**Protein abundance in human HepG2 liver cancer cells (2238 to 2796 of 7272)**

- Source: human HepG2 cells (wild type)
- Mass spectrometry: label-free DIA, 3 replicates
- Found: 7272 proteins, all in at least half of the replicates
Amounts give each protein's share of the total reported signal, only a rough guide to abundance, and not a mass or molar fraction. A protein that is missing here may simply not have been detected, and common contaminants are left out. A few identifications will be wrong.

Rank	Gene	Accession	Amount (ppm)	Seen in
2238	PPAN-P2RY11	A0A0B4J1V8	52	3/3
2239	S100A16	Q96FQ6	52	3/3
2240	PKP3	Q9Y446	52	3/3
2241	ACP2	P11117	52	3/3
2242	PSMB4	P28070	52	3/3
2243	NHLRC2	Q8NBF2	52	3/3
2244	CDC40	O60508	52	3/3
2245	EXOSC5	Q9NQT4	52	3/3
2246	CPSF3	Q9UKF6	52	3/3
2247	DSG2	Q14126	52	3/3
2248	SELENBP1	Q13228	52	3/3
2249	COIL	P38432	52	3/3
2250	ASAH1	Q13510	52	3/3
2251	ACTL6A	O96019	52	3/3
2252	CTBP1	Q13363	52	3/3
2253	UBE2G2	P60604	52	3/3
2254	HLA-C	P10321	52	3/3
2255	ZMAT2	Q96NC0	52	3/3
2256	SUPT6H	Q7KZ85	52	3/3
2257	RHPN2	Q8IUC4	52	3/3
2258	Mgu	P10746	52	3/3
2259	APOL2	Q9BQE5	52	3/3
2260	POLR1A	O95602	52	3/3
2261	NECTIN2	Q92692	52	3/3
2262	DHODH	Q02127	52	3/3
2263	MAD1L1	Q9Y6D9	52	3/3
2264	PTPN1	P18031	52	3/3
2265	SARDH	Q9UL12	52	3/3
2266	SERF2	P84101	52	3/3
2267	AP3D1	O14617	52	3/3
2268	MYG1	Q9HB07	52	3/3
2269	SFXN3	Q9BWM7	51	3/3
2270	NCLN	Q969V3	51	3/3
2271	CPT2	P23786	51	3/3
2272	MRPL57	Q9BQC6	51	3/3
2273	SLK	Q9H2G2	51	3/3
2274	LZIC	Q8WZA0	51	3/3
2275	CPD	O75976	51	3/3
2276	NSL1	Q96IY1	51	3/3
2277	RDH13	Q8NBN7	51	3/3
2278	DNMT3A	Q9Y6K1	51	3/3
2279	PCCB	P05166	51	3/3
2280	POLDIP2	Q9Y2S7	51	3/3
2281	MRPS5	P82675	51	3/3
2282	ZFPL1	O95159	51	3/3
2283	RALGAPA2	Q2PPJ7	51	3/3
2284	AP1B1	Q10567	51	3/3
2285	GNL2	Q13823	51	3/3
2286	EXOSC8	Q96B26	51	3/3
2287	GOPC	Q9HD26	51	3/3
2288	CARM1	Q86X55	51	3/3
2289	JMJD6	Q6NYC1	51	3/3
2290	NAE1	Q13564	51	3/3
2291	BAZ1B	Q9UIG0	51	3/3
2292	ELP1	O95163	51	3/3
2293	UFC1	Q9Y3C8	51	3/3
2294	YRDC	Q86U90	51	3/3
2295	NUP153	P49790	51	3/3
2296	EI24	O14681	51	3/3
2297	RNF149	Q8NC42	51	3/3
2298	RNMT	O43148	50	3/3
2299	WDR13	Q9H1Z4	50	3/3
2300	NCBP1	Q09161	50	3/3
2301	NDUFA9	Q16795	50	3/3
2302	MYL9	P24844	50	3/3
2303	RPF2	Q9H7B2	50	3/3
2304	PUS10	Q3MIT2	50	3/3
2305	CMTR1	Q8N1G2	50	3/3
2306	SLC7A2	P52569	50	3/3
2307	CPNE3	O75131	50	3/3
2308	ATP5MK	Q96IX5	50	3/3
2309	PUM3	Q15397	50	3/3
2310	FMR1	Q06787	50	3/3
2311	RELL1	Q8IUW5	50	3/3
2312	ARG2	P78540	50	3/3
2313	BNIP1	Q12981	50	3/3
2314	DLG1	Q12959	50	3/3
2315	LAMTOR4	Q0VGL1	50	3/3
2316	PLRG1	O43660	50	3/3
2317	KIF22	Q14807	50	3/3
2318	HPCAL1	P37235	50	3/3
2319	PDLIM7	Q9NR12	50	3/3
2320	MRPS11	P82912	50	3/3
2321	TUBA4B	Q9H853	50	2/3
2322	KDM1A	O60341	50	3/3
2323	MRFAP1	Q9Y605	50	3/3
2324	CYRIB	Q9NUQ9	50	3/3
2325	NOC2L	Q9Y3T9	49	3/3
2326	MSI2	Q96DH6	49	3/3
2327	QTRT1	Q9BXR0	49	3/3
2328	MRPL18	Q9H0U6	49	3/3
2329	NDUFAF3	Q9BU61	49	3/3
2330	PRRC2C	E7EPN9	49	3/3
2331	OSBP	P22059	49	3/3
2332	CCDC6	Q16204	49	3/3
2333	SLC25A4	P12235	49	3/3
2334	DCTN5	Q9BTE1	49	3/3
2335	COPS6	Q7L5N1	49	3/3
2336	ARMCX3	Q9UH62	49	3/3
2337	NUDT3	O95989	49	3/3
2338	PI4K2A	Q9BTU6	49	3/3
2339	SRSF4	Q08170	49	3/3
2340	CHEK2	O96017	49	3/3
2341	LEMD2	Q8NC56	49	3/3
2342	OGDH	Q02218	49	3/3
2343	IDE	P14735	49	3/3
2344	ANAPC10	Q9UM13	49	3/3
2345	MED20	Q9H944	49	3/3
2346	HACD3	Q9P035	49	3/3
2347	PRRC2A	P48634	49	3/3
2348	PITHD1	Q9GZP4	49	3/3
2349	PCM1	A0A5H1ZRS1	49	3/3
2350	USP15	Q9Y4E8	49	3/3
2351	GALNT2	Q10471	49	3/3
2352	CCNB1	P14635	49	3/3
2353	ENDOG	Q14249	49	3/3
2354	NELFE	P18615	49	3/3
2355	HMOX1	P09601	49	3/3
2356	NENF	Q9UMX5	49	3/3
2357	HNF1A	P20823	49	3/3
2358	SEC16A	O15027	49	3/3
2359	FOXK1	P85037	49	3/3
2360	FAF1	Q9UNN5	48	3/3
2361	MYO1C	O00159	48	3/3
2362	POLR2C	P19387	48	3/3
2363	RSL24D1	Q9UHA3	48	3/3
2364	PNP	P00491	48	3/3
2365	CWC15	Q9P013	48	3/3
2366	WBP11	Q9Y2W2	48	3/3
2367	CDC42BPB	Q9Y5S2	48	3/3
2368	AFDN	H0Y8U8	48	3/3
2369	MRPS21	P82921	48	3/3
2370	NOL4L	Q96MY1	48	3/3
2371	POLR2E	P19388	48	3/3
2372	TAGLN2	P37802	48	3/3
2373	AARS2	Q5JTZ9	48	3/3
2374	RNASEH2C	Q8TDP1	48	3/3
2375	PHLDA1	Q8WV24	48	3/3
2376	MAZ	P56270	48	3/3
2377	TPRKB	Q9Y3C4	48	3/3
2378	DAP	P51397	48	3/3
2379	TRAPPC5	Q8IUR0	48	3/3
2380	PRPF3	O43395	48	3/3
2381	PSMG4	Q5JS54	48	3/3
2382	TARS2	Q9BW92	48	3/3
2383	TRIM24	O15164	48	3/3
2384	SMC4	Q9NTJ3	48	3/3
2385	DIAPH1	O60610	48	3/3
2386	SKIC8	Q9GZS3	48	3/3
2387	NUP62	P37198	48	3/3
2388	CAPG	P40121	48	3/3
2389	RRP12	Q5JTH9	48	3/3
2390	HSD17B11	Q8NBQ5	48	3/3
2391	KNOP1	Q1ED39	47	3/3
2392	WASH3P/WASH2P	C4AMC7	47	3/3
2393	COBLL1	Q53SF7	47	3/3
2394	PWP1	Q13610	47	3/3
2395	MEMO1	Q9Y316	47	3/3
2396	NUP50	Q9UKX7	47	3/3
2397	THNSL1	Q8IYQ7	47	3/3
2398	EIF2AK2	P19525	47	3/3
2399	FLII	Q13045	47	3/3
2400	PPP4R1	Q8TF05	47	3/3
2401	MARCHF5	Q9NX47	47	3/3
2402	RIPK1	Q13546	47	3/3
2403	ASPSCR1	Q9BZE9	47	3/3
2404	UCHL5	Q9Y5K5	47	3/3
2405	ASCC1	Q8N9N2	47	3/3
2406	ORC3	Q9UBD5	47	3/3
2407	PAFAH1B1	P43034	47	3/3
2408	ITGB5	P18084	47	3/3
2409	NOL10	Q9BSC4	47	3/3
2410	SEC24D	O94855	47	3/3
2411	PBRM1	Q86U86	47	3/3
2412	GGA3	Q9NZ52	47	3/3
2413	ZC3HAV1L	Q96H79	47	3/3
2414	LEO1	Q8WVC0	47	3/3
2415	SCCPDH	Q8NBX0	47	3/3
2416	DAAM1	Q9Y4D1	46	3/3
2417	EPCAM	P16422	46	3/3
2418	PPP2R1B	P30154	46	3/3
2419	MRPL37	Q9BZE1	46	3/3
2420	PSMG2	Q969U7	46	3/3
2421	REPS1	Q96D71	46	3/3
2422	DNAJC2	Q99543	46	3/3
2423	MTA2	O94776	46	3/3
2424	VPS29	Q9UBQ0	46	3/3
2425	MAGOH	P61326	46	3/3
2426	DHX38	Q92620	46	3/3
2427	LAMB2	P55268	46	3/3
2428	HK2	P52789	46	3/3
2429	GEMIN6	Q8WXD5	46	3/3
2430	SNAPIN	O95295	46	3/3
2431	ABHD12	Q8N2K0	46	3/3
2432	SUMF2	Q8NBJ7	46	3/3
2433	CRAT	P43155	46	3/3
2434	TSFM	P43897	46	3/3
2435	ZGPAT	Q8N5A5	46	3/3
2436	VPS18	Q9P253	46	3/3
2437	NRDC	O43847	46	3/3
2438	C1orf122	Q6ZSJ8	46	3/3
2439	DNAJC3	Q13217	46	3/3
2440	UBIAD1	Q9Y5Z9	46	3/3
2441	KRR1	Q13601	46	3/3
2442	CIAO1	O76071	46	3/3
2443	CEBPZ	Q03701	46	3/3
2444	TRMT1	Q9NXH9	46	3/3
2445	CBS	P35520	46	3/3
2446	CTNNA1	P35221	46	3/3
2447	COMMD9	Q9P000	46	3/3
2448	DAG1	Q14118	45	3/3
2449	NQO2	P16083	45	3/3
2450	EMC1	Q8N766	45	3/3
2451	OPA1	O60313	45	3/3
2452	AGA	P20933	45	3/3
2453	ATP2B1	P20020	45	3/3
2454	PTRH2	Q9Y3E5	45	3/3
2455	IRF2BPL	Q9H1B7	45	3/3
2456	ATP5MF-PTCD1	G3V325	45	3/3
2457	ARID4A	P29374	45	3/3
2458	ATP6V1C1	P21283	45	3/3
2459	ZCCHC8	Q6NZY4	45	3/3
2460	POLR2A	P24928	45	3/3
2461	SCAF8	Q9UPN6	45	3/3
2462	NAPG	Q99747	45	3/3
2463	WFS1	O76024	45	3/3
2464	TCAF1	Q9Y4C2	45	3/3
2465	NT5C3A	Q9H0P0	45	3/3
2466	QTRT2	Q9H974	45	3/3
2467	MYLK	Q15746	45	3/3
2468	DERA	Q9Y315	45	3/3
2469	GPC1	P35052	45	3/3
2470	PRXL2A	Q9BRX8	45	3/3
2471	UBQLN1	Q9UMX0	45	3/3
2472	DDX24	Q9GZR7	45	3/3
2473	FAHD2A	Q96GK7	45	3/3
2474	DPF2	Q92785	45	3/3
2475	AGT	P01019	45	3/3
2476	MICU2	Q8IYU8	45	3/3
2477	EXOSC7	Q15024	45	3/3
2478	HNF4A	P41235	44	3/3
2479	UBXN7	O94888	44	3/3
2480	TMA16	Q96EY4	44	3/3
2481	MAP2K4	P45985	44	3/3
2482	LEMD3	Q9Y2U8	44	3/3
2483	DDX54	Q8TDD1	44	3/3
2484	SCAMP3	O14828	44	3/3
2485	RABL6	Q3YEC7	44	3/3
2486	ZMIZ1	Q9ULJ6	44	3/3
2487	MLXIPL	H7C1V3	44	3/3
2488	ACYP2	P14621	44	3/3
2489	PDZK1	Q5T2W1	44	3/3
2490	OPLAH	O14841	44	3/3
2491	ADH6	P28332	44	3/3
2492	ATAD1	Q8NBU5	44	3/3
2493	AK6	Q9Y3D8	44	3/3
2494	RTN4	Q9NQC3	44	3/3
2495	MRPL34	Q9BQ48	44	3/3
2496	LGALS2	P05162	44	3/3
2497	MYO3B	Q8WXR4	44	3/3
2498	MBNL1	Q9NR56	44	3/3
2499	UAP1	Q16222	44	3/3
2500	POLR3F	Q9H1D9	44	3/3
2501	RABIF	P47224	44	3/3
2502	SPIRE1	Q08AE8	44	3/3
2503	DCTD	P32321	44	3/3
2504	THOC5	Q13769	44	3/3
2505	ENOPH1	Q9UHY7	44	3/3
2506	SLC30A1	Q9Y6M5	44	3/3
2507	ZNF593	O00488	44	3/3
2508	ANKFY1	Q9P2R3	44	3/3
2509	KYAT3	Q6YP21	44	3/3
2510	HECTD1	Q9ULT8	44	3/3
2511	ZHX2	Q9Y6X8	43	3/3
2512	SMAD4	Q13485	43	3/3
2513	COPS4	Q9BT78	43	3/3
2514	DMD	P11532	43	3/3
2515	EXOSC9	Q06265	43	3/3
2516	COMMD2	Q86X83	43	3/3
2517	PLS1	Q14651	43	3/3
2518	MRM1	Q6IN84	43	3/3
2519	CHTOP	Q9Y3Y2	43	3/3
2520	CD99	P14209	43	3/3
2521	FOXK2	Q01167	43	3/3
2522	EVA1A	Q9H8M9	43	3/3
2523	LPP	Q93052	43	3/3
2524	STK4	Q13043	43	3/3
2525	SDHAF2	Q9NX18	43	3/3
2526	RNASET2	O00584	43	3/3
2527	DDX3Y	O15523	43	3/3
2528	C14orf119	Q9NWQ9	43	3/3
2529	POLR2B	P30876	43	3/3
2530	FLOT1	O75955	43	3/3
2531	ACADS	P16219	43	3/3
2532	ECHDC2	Q86YB7	43	3/3
2533	LSM14A	Q8ND56	43	3/3
2534	RNASE4	P34096	43	3/3
2535	AHCTF1	Q8WYP5	43	3/3
2536	CYC1	P08574	43	3/3
2537	GTF2E1	P29083	43	3/3
2538	COG1	Q8WTW3	43	3/3
2539	SART1	O43290	43	3/3
2540	TSEN34	Q9BSV6	43	3/3
2541	RRP15	Q9Y3B9	43	3/3
2542	PANK4	Q9NVE7	43	3/3
2543	FAM3C	Q92520	43	3/3
2544	TNS3	Q68CZ2	43	3/3
2545	KRAS	P01116	43	3/3
2546	MRPL22	Q9NWU5	43	2/3
2547	RAB33B	Q9H082	43	3/3
2548	CHMP2A	O43633	42	3/3
2549	AP1S1	P61966	42	3/3
2550	TMEM14C	Q9P0S9	42	3/3
2551	DDRGK1	Q96HY6	42	3/3
2552	DCPS	Q96C86	42	3/3
2553	TOP2B	A0A8V8TP20	42	3/3
2554	TTC33	Q6PID6	42	3/3
2555	ELP3	Q9H9T3	42	3/3
2556	EHBP1	Q8NDI1	42	3/3
2557	RAP1GDS1	P52306	42	3/3
2558	MAK16	Q9BXY0	42	3/3
2559	NCOA5	Q9HCD5	42	3/3
2560	CCDC43	Q96MW1	42	3/3
2561	ARHGEF1	Q92888	42	3/3
2562	SH3BGRL2	Q9UJC5	42	3/3
2563	FASTKD5	Q7L8L6	42	3/3
2564	PAF1	Q8N7H5	42	3/3
2565	SLMAP	Q14BN4	42	3/3
2566	B4GAT1	O43505	42	3/3
2567	MINPP1	Q9UNW1	42	3/3
2568	TIMM10	P62072	42	3/3
2569	PIK3C3	Q8NEB9	42	3/3
2570	REXO4	Q9GZR2	42	3/3
2571	SELENOF	O60613	42	3/3
2572	RPAP3	Q9H6T3	42	3/3
2573	HDAC2	Q92769	42	3/3
2574	RRP1B	Q14684	42	3/3
2575	DNAAF5	Q86Y56	42	3/3
2576	COPS5	Q92905	42	3/3
2577	CCN2	P29279	42	3/3
2578	NDUFB3	O43676	42	3/3
2579	OXA1L	Q15070	42	3/3
2580	MAN1A1	P33908	42	3/3
2581	TASOR	Q9UK61	42	3/3
2582	RANBP9	Q96S59	42	3/3
2583	UBE2O	Q9C0C9	41	3/3
2584	PRKACA	P17612	41	3/3
2585	RELA	Q04206	41	3/3
2586	CDK5RAP1	Q96SZ6	41	3/3
2587	OAS3	Q9Y6K5	41	3/3
2588	NXF1	Q9UBU9	41	3/3
2589	UTP4	Q969X6	41	3/3
2590	HEXB	P07686	41	3/3
2591	RAD18	Q9NS91	41	3/3
2592	TEX264	Q9Y6I9	41	3/3
2593	ASH2L	Q9UBL3	41	3/3
2594	NUP88	Q99567	41	3/3
2595	TSG101	Q99816	41	3/3
2596	SETD2	A0A8I5KV15	41	3/3
2597	GSTM3	P21266	41	3/3
2598	UBL7	Q96S82	41	3/3
2599	GYG1	P46976	41	3/3
2600	RSBN1	Q5VWQ0	41	3/3
2601	CPSF4	O95639	41	3/3
2602	DR1	Q01658	41	3/3
2603	ILK	Q13418	41	3/3
2604	S100A1	P23297	41	3/3
2605	UQCRQ	O14949	41	3/3
2606	ATP6V0D1	P61421	41	3/3
2607	GEMIN7	Q9H840	41	3/3
2608	NFU1	Q9UMS0	41	3/3
2609	PICALM	Q13492	41	3/3
2610	CHCHD2	Q9Y6H1	41	3/3
2611	RAB13	P51153	41	3/3
2612	SLC7A1	P30825	40	3/3
2613	CSNK1A1	P48729	40	3/3
2614	ISYNA1	Q9NPH2	40	3/3
2615	RCOR1	Q9UKL0	40	3/3
2616	MPHOSPH6	Q99547	40	3/3
2617	UBA5	Q9GZZ9	40	3/3
2618	ROCK1	Q13464	40	3/3
2619	CISD2	Q8N5K1	40	3/3
2620	CAMK2G	Q13555	40	3/3
2621	PPHLN1	Q8NEY8	40	3/3
2622	RRP8	O43159	40	3/3
2623	GGCT	O75223	40	3/3
2624	ARPP19	P56211	40	3/3
2625	SH3GLB1	Q9Y371	40	3/3
2626	ELOF1	P60002	40	3/3
2627	ARHGAP35	Q9NRY4	40	3/3
2628	ME2	P23368	40	3/3
2629	PKP2	Q99959	40	3/3
2630	ZC3H4	Q9UPT8	40	3/3
2631	BAZ1A	Q9NRL2	40	3/3
2632	DCTN4	Q9UJW0	40	3/3
2633	STXBP4	Q6ZWJ1	40	3/3
2634	PDS5A	Q29RF7	40	3/3
2635	H0YIV9	H0YIV9	40	3/3
2636	TUBGCP3	Q96CW5	40	3/3
2637	TIPRL	O75663	40	3/3
2638	GTF2E2	P29084	40	3/3
2639	SDC2	P34741	40	3/3
2640	GPX1	P07203	40	3/3
2641	TTC4	O95801	40	3/3
2642	STARD7	Q9NQZ5	40	3/3
2643	ORM1	P02763	40	3/3
2644	AMT	P48728	40	3/3
2645	ACAD9	Q9H845	40	3/3
2646	TXNDC9	O14530	40	3/3
2647	MTREX	P42285	40	3/3
2648	RDH14	Q9HBH5	40	3/3
2649	PET117	Q6UWS5	40	3/3
2650	ACOT9	Q9Y305	39	3/3
2651	SGPL1	O95470	39	3/3
2652	TUT4	Q5TAX3	39	3/3
2653	FCF1	Q9Y324	39	3/3
2654	SRC	P12931	39	3/3
2655	NOSIP	Q9Y314	39	3/3
2656	DMTN	Q08495	39	3/3
2657	TMEM120A	Q9BXJ8	39	3/3
2658	ATP6V0A1	Q93050	39	3/3
2659	ESYT2	A0A499FIX8	39	3/3
2660	TBRG4	Q969Z0	39	3/3
2661	SMARCC2	Q8TAQ2	39	3/3
2662	KIFBP	Q96EK5	39	3/3
2663	APOO	Q9BUR5	39	3/3
2664	RNF13	O43567	39	3/3
2665	PKN1	Q16512	39	3/3
2666	HOOK1	Q9UJC3	39	3/3
2667	RPA2	P15927	39	3/3
2668	CNOT9	Q92600	39	3/3
2669	PDCD2	Q16342	39	3/3
2670	AAAS	Q9NRG9	39	3/3
2671	SMARCAD1	Q9H4L7	39	3/3
2672	CFI	P05156	39	3/3
2673	YJU2	Q9BW85	39	3/3
2674	GPX2	P18283	39	3/3
2675	BLMH	Q13867	39	3/3
2676	IDH3G	P51553	39	3/3
2677	TTC9C	Q8N5M4	39	3/3
2678	ARK2N	Q96B23	39	3/3
2679	TAF9	Q16594	39	3/3
2680	SLC25A12	O75746	39	3/3
2681	TRAPPC1	Q9Y5R8	39	3/3
2682	DKK1	O94907	39	3/3
2683	MTARC1	Q5VT66	39	3/3
2684	ERCC3	P19447	39	3/3
2685	CTCF	P49711	39	3/3
2686	ABCF2	Q9UG63	39	3/3
2687	ZNF622	Q969S3	39	3/3
2688	LNPK	Q9C0E8	39	3/3
2689	TIMM10B	Q9Y5J6	38	3/3
2690	STEAP3	Q658P3	38	3/3
2691	KIAA1143	Q96AT1	38	3/3
2692	WDR33	Q9C0J8	38	3/3
2693	ZNF787	Q6DD87	38	3/3
2694	NIF3L1	Q9GZT8	38	3/3
2695	ACBD3	Q9H3P7	38	3/3
2696	IMPA1	P29218	38	3/3
2697	NDUFS2	O75306	38	3/3
2698	RAMAC	Q9BTL3	38	3/3
2699	LRRFIP1	Q32MZ4	38	3/3
2700	E2F4	Q16254	38	3/3
2701	ZCRB1	Q8TBF4	38	3/3
2702	CHCHD5	Q9BSY4	38	3/3
2703	GNAS	P63092	38	3/3
2704	CHP1	Q99653	38	3/3
2705	MTIF2	P46199	38	3/3
2706	UTP15	Q8TED0	38	3/3
2707	SAMD1	Q6SPF0	38	3/3
2708	ABHD16A	O95870	38	3/3
2709	NUP133	Q8WUM0	38	3/3
2710	GAPVD1	Q14C86	38	3/3
2711	TIMELESS	Q9UNS1	38	3/3
2712	CASP8	Q14790	38	3/3
2713	SACM1L	Q9NTJ5	38	3/3
2714	MACROD1	Q9BQ69	38	3/3
2715	PPIL4	Q8WUA2	38	3/3
2716	SYVN1	Q86TM6	38	3/3
2717	EIF2B3	Q9NR50	38	3/3
2718	MED4	Q9NPJ6	38	3/3
2719	ADNP	Q9H2P0	37	3/3
2720	MCCC1	Q96RQ3	37	3/3
2721	MOV10	Q9HCE1	37	3/3
2722	ARMC6	Q6NXE6	37	3/3
2723	HSPBP1	Q9NZL4	37	3/3
2724	HAX1	O00165	37	3/3
2725	CHMP1B	Q7LBR1	37	3/3
2726	BDH1	Q02338	37	3/3
2727	SEC63	Q9UGP8	37	3/3
2728	VRK1	Q99986	37	3/3
2729	REPIN1	Q9BWE0	37	3/3
2730	SPAG1	Q07617	37	3/3
2731	ENTPD5	O75356	37	3/3
2732	CNOT3	O75175	37	3/3
2733	SMARCA5	O60264	37	3/3
2734	ACAD8	Q9UKU7	37	3/3
2735	PPIE	Q9UNP9	37	3/3
2736	AAMP	Q13685	37	3/3
2737	AKT1S1	Q96B36	37	3/3
2738	GTF3C5	Q9Y5Q8	37	3/3
2739	SPRY4	Q9C004	37	3/3
2740	SEC24A	O95486	37	3/3
2741	NDUFAF4	Q9P032	37	3/3
2742	MRPL30	Q8TCC3	37	3/3
2743	THEM6	Q8WUY1	37	3/3
2744	WTAP	Q15007	37	3/3
2745	ATP6V1D	Q9Y5K8	37	3/3
2746	TRIP4	Q15650	37	3/3
2747	GIPC2	Q8TF65	37	3/3
2748	HMGCR	P04035	37	3/3
2749	FARP1	Q9Y4F1	37	3/3
2750	WDR82	Q6UXN9	37	3/3
2751	MLST8	Q9BVC4	37	3/3
2752	C1D	Q13901	37	3/3
2753	SEC11A	P67812	37	3/3
2754	MTCH1	Q9NZJ7	37	3/3
2755	UBE2T	Q9NPD8	37	3/3
2756	NUP188	Q5SRE5	37	3/3
2757	GNAI2	P04899	36	3/3
2758	UNG	P13051	36	3/3
2759	RPP25L	Q8N5L8	36	3/3
2760	VRK3	Q8IV63	36	3/3
2761	DPH5	Q9H2P9	36	3/3
2762	IPO9	Q96P70	36	3/3
2763	SPOUT1	Q5T280	36	3/3
2764	TIMM17A	Q99595	36	3/3
2765	ATF2	P15336	36	3/3
2766	SCO2	O43819	36	3/3
2767	GET3	O43681	36	3/3
2768	TTC38	Q5R3I4	36	3/3
2769	NUMB	P49757	36	3/3
2770	LRRC40	Q9H9A6	36	3/3
2771	ITGA2	P17301	36	3/3
2772	SMCHD1	A6NHR9	36	3/3
2773	PTGR1	Q14914	36	3/3
2774	CAPNS1	P04632	36	3/3
2775	PUM1	Q14671	36	3/3
2776	PPCS	Q9HAB8	36	3/3
2777	KIAA2013	Q8IYS2	36	3/3
2778	UBR4	Q5T4S7	36	3/3
2779	ACVR1B	P36896	36	3/3
2780	GINS4	Q9BRT9	36	3/3
2781	STXBP3	O00186	36	3/3
2782	EIF2D	P41214	36	3/3
2783	CFAP20	Q9Y6A4	36	3/3
2784	PLOD2	O00469	36	3/3
2785	NACC1	Q96RE7	36	3/3
2786	CRTAP	O75718	36	3/3
2787	CPSF1	Q10570	36	3/3
2788	POLE4	Q9NR33	36	3/3
2789	MAPRE2	Q15555	36	3/3
2790	APIP	Q96GX9	36	3/3
2791	TPP2	P29144	36	3/3
2792	KDM2A	Q9Y2K7	35	3/3
2793	PCTP	Q9UKL6	35	3/3
2794	TRIM71	Q2Q1W2	35	3/3
2795	PELO	Q9BRX2	35	3/3
2796	NCK1	P16333	35	3/3